**Proteome of the 1-week-old mouse spleen [1-535 of 7499]**

Whole spleens were taken from PBS-perfused C57BL/6J pups of both sexes one week after birth and analysed by label-free data-independent acquisition mass spectrometry. In newborn mice the spleen is a major site of red blood cell production and its lymphoid compartments are still developing.

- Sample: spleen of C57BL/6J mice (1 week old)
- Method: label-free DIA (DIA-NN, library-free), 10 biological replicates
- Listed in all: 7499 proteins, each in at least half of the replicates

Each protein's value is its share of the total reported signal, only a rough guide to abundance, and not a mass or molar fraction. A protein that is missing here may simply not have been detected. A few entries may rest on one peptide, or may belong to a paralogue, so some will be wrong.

H4c1: 120000 ppm; Hbb-bs: 110000 ppm; Hba: 75000 ppm; H3c1/H3c2: 38000 ppm; H2bc18: 26000 ppm; H1-2: 24000 ppm; Actb: 14000 ppm; Eef1a1: 12000 ppm; H1-4: 11000 ppm.
H1-5: 6100 ppm; H2ac4/H2ac6/H2ac7/…: 6100 ppm; Ppia: 5000 ppm; Ca2: 3600 ppm; Gapdh: 3200 ppm; Ywhae: 3200 ppm; Hsp90ab1: 2900 ppm; Tubb4b: 2800 ppm; Tuba4a: 2800 ppm.
Prdx2: 2500 ppm; Pfn1: 2500 ppm; Rps27a: 2500 ppm; Hnrnpa2b1: 2400 ppm; Tubb5: 2300 ppm; Tuba1a: 2200 ppm; H1-1: 2100 ppm; Eef2: 2100 ppm; Hspa8: 2000 ppm.
Vim: 1900 ppm; Myh9: 1800 ppm; Eif5a: 1800 ppm; Cfl1: 1800 ppm; Blvrb: 1700 ppm; Ywhah: 1700 ppm; Atp5f1b: 1600 ppm; S100a9: 1500 ppm; Slc25a5: 1500 ppm.
Ldha: 1500 ppm; Hnrnpa3: 1500 ppm; Npm1: 1400 ppm; Rpl12: 1400 ppm; Eif4a1: 1400 ppm; Hspa5: 1300 ppm; Rps18: 1300 ppm; Pcna: 1300 ppm; Rplp2: 1300 ppm.
Hmgb2: 1300 ppm; Tkt: 1200 ppm; Lcp1: 1200 ppm; Rps20: 1200 ppm; Stfa1: 1200 ppm; Rps3: 1200 ppm; Rps21: 1200 ppm; Rps3a: 1200 ppm; Rps15a: 1200 ppm.
Rps25: 1200 ppm; Rpl27a: 1100 ppm; Myl6: 1100 ppm; Hsp90aa1: 1100 ppm; Actn4: 1100 ppm; Rack1: 1100 ppm; Ahsp: 1100 ppm; Calm1/Calm2/Calm3: 1100 ppm; Rpsa: 1100 ppm.
Msn: 1100 ppm; Nme1: 1100 ppm; Ncl: 1100 ppm; Hnrnpa1: 1100 ppm; Rpl22: 1100 ppm; Hnrnpk: 1100 ppm; Rps13: 1000 ppm; Hnrnpu: 1000 ppm; Rps16: 1000 ppm.
Hspd1: 1000 ppm; Ran: 1000 ppm; H2az1/H2az2: 1000 ppm; Rpl27: 1000 ppm; Atp5f1a: 1000 ppm; Ptma: 1000 ppm; Eno1: 1000 ppm; Rps9: 960 ppm; Rpl10a: 950 ppm.
Tagln2: 940 ppm; Txn: 930 ppm; Ywhaz: 930 ppm; Rps28: 930 ppm; Mdh2: 930 ppm; Rpl30: 920 ppm; Rps7: 920 ppm; Hnrnpf: 900 ppm; Rpl13: 890 ppm.
Aqp1: 890 ppm; Rps14: 880 ppm; Rpl11: 880 ppm; Mif: 880 ppm; Sod1: 880 ppm; Anp32b: 870 ppm; Calr: 870 ppm; Hsp90b1: 820 ppm; Rps26: 810 ppm.
Anp32a: 800 ppm; Rps6: 800 ppm; Hmgb1: 800 ppm; Rps4x: 800 ppm; Psap: 790 ppm; Tf: 790 ppm; Prdx1: 780 ppm; Rpl6: 780 ppm; Srsf3: 770 ppm.
Rpl10: 770 ppm; Rps27: 750 ppm; Rpl14: 740 ppm; Rps12: 740 ppm; Hspe1: 740 ppm; Rpl26: 730 ppm; Pcbp1: 730 ppm; Tfrc: 730 ppm; Rplp0: 720 ppm.
Rpl35a: 710 ppm; Rps19: 700 ppm; Hnrnpab: 700 ppm; Cstdc4: 700 ppm; Dnttip2: 700 ppm; Eef1b: 700 ppm; Eef1d: 690 ppm; Rpl19: 690 ppm; Rpl18: 680 ppm.
Rpl13a: 680 ppm; Rpl35: 680 ppm; Arhgdia: 680 ppm; Rps10: 670 ppm; Rps2: 670 ppm; Slc4a1: 670 ppm; Pdia3: 670 ppm; Rpl17: 660 ppm; Rpl9: 650 ppm.
Rpl7a: 650 ppm; Rpl4: 650 ppm; Sfpq: 650 ppm; Srsf2: 640 ppm; Rps8: 640 ppm; Rpl36: 630 ppm; Rpl7: 630 ppm; Rpl32: 620 ppm; Rpl8: 620 ppm.
Rpl34: 620 ppm; Srsf6: 620 ppm; Alad: 610 ppm; Rps5: 610 ppm; Flna: 610 ppm; Rpl23: 600 ppm; Hmbs: 600 ppm; Snrpe: 600 ppm; H1-3: 590 ppm.
Rpl23a: 590 ppm; Pa2g4: 590 ppm; Ddx5: 590 ppm; Hnrnpm: 580 ppm; Hnrnpd: 580 ppm; Ddx39b: 580 ppm; Pkm: 580 ppm; Rab15: 580 ppm; Hnrnpc: 570 ppm.
Rbm3: 570 ppm; Cpox: 560 ppm; Ca1: 560 ppm; Rps11: 550 ppm; Rap1b: 540 ppm; Myl9: 540 ppm; Rpl3: 540 ppm; Ctse: 530 ppm; Tpi1: 520 ppm.
Psip1: 520 ppm; Lgals1: 520 ppm; Fth1: 520 ppm; Eef1g: 520 ppm; Tpm4: 520 ppm; Pnp: 520 ppm; Taldo1: 520 ppm; Ngp: 510 ppm; Rac1: 510 ppm.
Ptges3: 510 ppm; Clic1: 510 ppm; Rpl31: 500 ppm; Vcp: 500 ppm; Rpl36a: 500 ppm; Snrpb: 500 ppm; Rhoa: 500 ppm; Rpl24: 500 ppm; Rpl28: 490 ppm.
Tmpo: 490 ppm; Rps17: 490 ppm; Cotl1: 490 ppm; Rpl21: 490 ppm; Fus: 490 ppm; Lmnb1: 480 ppm; Prdx6: 480 ppm; Gdi2: 480 ppm; Rpl18a: 470 ppm.
S100a8: 470 ppm; Rpl5: 470 ppm; Ube2v2: 470 ppm; Pabpc1: 470 ppm; Prdx4: 460 ppm; Smc2: 460 ppm; Coro1a: 460 ppm; Naca: 460 ppm; Prdx3: 460 ppm.
Mtco2: 460 ppm; Slc25a3: 460 ppm; Rcc2: 450 ppm; Atp5if1: 450 ppm; Rpl15: 450 ppm; Srsf1: 440 ppm; Rbbp7: 440 ppm; Sumo2: 440 ppm; Cltc: 440 ppm.
Ddx3x: 440 ppm; Mdh1: 440 ppm; Ptbp1: 440 ppm; Rps29: 430 ppm; Ptpro: 430 ppm; Mpo: 430 ppm; Cox6c: 430 ppm; Myl12b: 430 ppm; Hint1: 430 ppm.
Actn1: 420 ppm; Mcm2: 420 ppm; Tagln: 420 ppm; H2bc26/H2bu2: 420 ppm; Hemgn: 420 ppm; Arf5: 420 ppm; Hnrnph1: 420 ppm; Park7: 410 ppm; Cct3: 410 ppm.
Lmna: 410 ppm; Cdc42: 410 ppm; Cox4i1: 410 ppm; Pcbp2: 410 ppm; Tpm3-rs7: 410 ppm; Cap1: 410 ppm; Fbll1: 410 ppm; Banf1: 410 ppm; Tln1: 400 ppm.
Ywhab: 400 ppm; Aldh2: 400 ppm; Ppbp: 400 ppm; Stmn1: 390 ppm; Tpm3: 390 ppm; Psma1: 390 ppm; Rrm1: 390 ppm; Rps23: 390 ppm; Cycs: 390 ppm.
Macroh2a1: 390 ppm; Ppib: 380 ppm; Gnai2: 380 ppm; P4hb: 380 ppm; Set: 380 ppm; Mcm3: 380 ppm; Rpl29: 380 ppm; Tpt1: 370 ppm; Anxa5: 370 ppm.
Mki67: 360 ppm; Cs: 360 ppm; Vdac1: 360 ppm; Txnl1: 360 ppm; Ctsb: 360 ppm; Syncrip: 360 ppm; Myo5b: 360 ppm; Cox6b1: 360 ppm; Cct8: 360 ppm.
Atp5mf: 350 ppm; Hmgb3: 350 ppm; Ppp1ca: 350 ppm; Serbp1: 350 ppm; Arpc4: 350 ppm; Psme1: 350 ppm; Pgk1: 350 ppm; Dut: 350 ppm; Hspa9: 350 ppm.
Rpl38: 350 ppm; Stom: 340 ppm; Cct6a: 340 ppm; Mettl13: 340 ppm; Mcm5: 340 ppm; Cct5: 340 ppm; Urod: 340 ppm; Actr2: 340 ppm; Mthfd1: 340 ppm.
Arf2: 330 ppm; Cct4: 330 ppm; Cct7: 330 ppm; Cox5b: 330 ppm; Snrpd3: 330 ppm; Lbr: 330 ppm; Fabp5: 330 ppm; Ahnak: 330 ppm; Ahcy: 320 ppm.
Vdac2: 320 ppm; Hnrnpl: 320 ppm; Cct2: 320 ppm; Gpx1: 320 ppm; Atox1: 320 ppm; Dek: 320 ppm; Khsrp: 320 ppm; Capzb: 310 ppm; Arpc3: 310 ppm.
Snrpg: 310 ppm; Gart: 310 ppm; Acp1: 310 ppm; Mcm4: 310 ppm; Capza2: 300 ppm; Rps24: 300 ppm; Srsf7: 300 ppm; Idh1: 300 ppm; Wdr1: 300 ppm.
Ranbp1: 300 ppm; Serpinb6b: 300 ppm; Anxa2: 290 ppm; Rac2: 290 ppm; Sptb: 290 ppm; Ftl1: 290 ppm; Nap1l1: 290 ppm; Gnb2: 290 ppm; Cad: 290 ppm.
Zdbf2: 290 ppm; Psma6: 280 ppm; Got2: 280 ppm; Pgam1: 280 ppm; Snrpd2: 280 ppm; Prdx5: 280 ppm; Atp5pb: 280 ppm; Atp1a1: 280 ppm; Ces2c: 280 ppm.
Fbl: 280 ppm; Gstp1: 280 ppm; Rps15: 280 ppm; Dstn: 280 ppm; Canx: 280 ppm; Tardbp: 280 ppm; Fen1: 270 ppm; Khdrbs1: 270 ppm; Nono: 270 ppm.
Clta: 270 ppm; Eif3a: 270 ppm; Stip1: 270 ppm; Sh3bgrl3: 270 ppm; Ywhag: 270 ppm; Atp5pd: 270 ppm; Ube2n: 270 ppm; Ppp2ca: 260 ppm; Psmb2: 260 ppm.
Cnbp: 260 ppm; Tcp1: 260 ppm; Eif2s3x: 260 ppm; Eif4h: 260 ppm; Cbx5: 260 ppm; Snu13: 260 ppm; Dlst: 260 ppm; Ube2i: 260 ppm; Krtap13-1: 260 ppm.
Fer1l6: 260 ppm; Actr3: 260 ppm; Hdgf: 260 ppm; Mcm6: 260 ppm; Elavl1: 260 ppm; Ctsd: 260 ppm; Ywhaq: 260 ppm; Rab11b: 260 ppm; Ewsr1: 260 ppm.
Gpi: 260 ppm; Cox5a: 260 ppm; Uba1: 250 ppm; Casp3: 250 ppm; Snrpf: 250 ppm; Psmb1: 250 ppm; Pf4: 250 ppm; Arpc5: 250 ppm; Ckb: 250 ppm.
Shmt2: 250 ppm; H1-0: 250 ppm; Psma4: 250 ppm; Pafah1b3: 250 ppm; G3bp1: 250 ppm; Dars1: 250 ppm; Uqcrfs1: 250 ppm; Atic: 240 ppm; Bsg: 240 ppm.
Ptbp2: 240 ppm; Kpnb1: 240 ppm; S100a6: 240 ppm; Paics: 240 ppm; Vcl: 240 ppm; Tnrc18: 240 ppm; Pdia6: 240 ppm; Ezr: 240 ppm; Hnrnpa0: 240 ppm.
Arpc2: 240 ppm; Erh: 240 ppm; Stfa2: 240 ppm; Lyz2: 240 ppm; Psmd2: 240 ppm; Rbmx: 240 ppm; Eif2s1: 240 ppm; Fermt3: 240 ppm; Nasp: 230 ppm.
Fbln5: 230 ppm; Sri: 230 ppm; Crip1: 230 ppm; Atp5f1c: 230 ppm; Ubr5: 230 ppm; Pnpo: 230 ppm; Glo1: 230 ppm; Prpf19: 230 ppm; Gna13: 220 ppm.
Trim28: 220 ppm; Selenbp1: 220 ppm; Mapk1: 220 ppm; Psmc1: 220 ppm; Psma7: 220 ppm; Ssb: 220 ppm; Actg2: 220 ppm; Mcm7: 220 ppm; H2ac21: 220 ppm.
Or9g19: 220 ppm; Anxa1: 220 ppm; Cstdc5: 220 ppm; Pebp1: 220 ppm; Ndufa4: 220 ppm; Vars1: 220 ppm; Phb2: 220 ppm; Eif4a3: 220 ppm; Tacc1: 220 ppm.
Rpn1: 220 ppm; Atp5po: 210 ppm; Srm: 210 ppm; Marcks: 210 ppm; Mat2a: 210 ppm; Asns: 210 ppm; Pgd: 210 ppm; Nme2: 210 ppm; Impdh2: 210 ppm.
Nap1l4: 210 ppm; Elane: 210 ppm; Anxa6: 210 ppm; Atp5f1d: 210 ppm; Col1a1: 210 ppm; Psma3: 210 ppm; Kars1: 210 ppm; Acadl: 210 ppm; Thbs1: 210 ppm.
Rpl37a: 210 ppm; Prg2: 210 ppm; Esd: 210 ppm; Ddx21: 210 ppm; Abracl: 200 ppm; Des: 200 ppm; Ank1: 200 ppm; Gclm: 200 ppm; Haus4: 200 ppm.
Lrrc59: 200 ppm; Raly: 200 ppm; Aco2: 200 ppm; Arhgdib: 200 ppm; Ube2d2: 200 ppm; Ap2s1: 200 ppm; Tubb6: 200 ppm; Oat: 200 ppm; Atp2a2: 200 ppm.
Eif3k: 200 ppm; Eif3b: 200 ppm; Mapre1: 200 ppm; Rab14: 200 ppm; Btf3: 200 ppm; Snrnp70: 200 ppm; Alyref: 200 ppm; Ssr1: 200 ppm; Acin1: 200 ppm.
Ppp2r1a: 200 ppm; Sf3b3: 200 ppm; 2210010C04Rik: 200 ppm; Ssrp1: 190 ppm; Eif4b: 190 ppm; Psma5: 190 ppm; Ybx3: 190 ppm; Mocs3: 190 ppm; Dnmt1: 190 ppm.
Caprin1: 190 ppm; Fech: 190 ppm; Gng5: 190 ppm; Gsto1: 190 ppm; Ddost: 190 ppm; Hdac2: 190 ppm; Dhx9: 190 ppm; Hprt1: 190 ppm; Ltf: 190 ppm.
Arpc1b: 190 ppm; Nup85: 190 ppm; Atp5me: 190 ppm; Eif3c: 190 ppm; Prps2: 190 ppm; Uqcrc1: 190 ppm; U2af2: 190 ppm; Bub3: 190 ppm; Tbc1d15: 190 ppm.
Fh: 180 ppm; Anp32e: 180 ppm; Phb1: 180 ppm; Mybbp1a: 180 ppm; Atp5pf: 180 ppm; Ccdc159: 180 ppm; Hspa4: 180 ppm; Hnrnpul2: 180 ppm; Serinc3: 180 ppm.
Umps: 180 ppm; Phgdh: 180 ppm; Psmc3: 180 ppm; Myh11: 180 ppm; Sf3b2: 180 ppm; Tma7: 180 ppm; Serpinb6: 180 ppm; Aars1: 180 ppm; St13: 180 ppm.
Psma2: 180 ppm; Cse1l: 180 ppm; Pabpc4: 180 ppm; Akr1b1: 180 ppm; Pgls: 180 ppm; Mthfd1l: 180 ppm; Pafah1b2: 180 ppm; Psmb4: 180 ppm; Ubxn1: 170 ppm.
Erp29: 170 ppm; Sf3a1: 170 ppm; Eif2s2: 170 ppm; Uros: 170 ppm.

Histones and haemoglobin chains dominate, reflecting a nucleus-dense tissue and the red pulp, which retains much blood and at this age also hosts erythropoiesis. Erythroid proteins such as carbonic anhydrase 2, peroxiredoxin 2 and flavin reductase (Blvrb) support this, while S100-A9 marks neutrophils and PCNA marks proliferating cells.